**A0A1D5NWV2 – PTB domain-containing protein, Gallus gallus**

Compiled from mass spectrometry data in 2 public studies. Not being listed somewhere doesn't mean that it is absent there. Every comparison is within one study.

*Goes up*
- day 15 vs day 1 of chondrogenic culture, in chondrogenic micromass cultures from chicken embryonic limb bud chondroprogenitor cells: 8-fold (n=3)
- day 6 vs day 1 of chondrogenic culture, in chondrogenic micromass cultures from chicken embryonic limb bud chondroprogenitor cells: 7.9-fold (n=3)

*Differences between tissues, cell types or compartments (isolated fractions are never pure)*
- migrasomes (collagen) vs cell body, in Gallus gallus embryo cells: 1.8-fold lower (n=3)
- migrasomes (trypsin) vs cell body, in Gallus gallus embryo cells: 1.5-fold lower (n=2)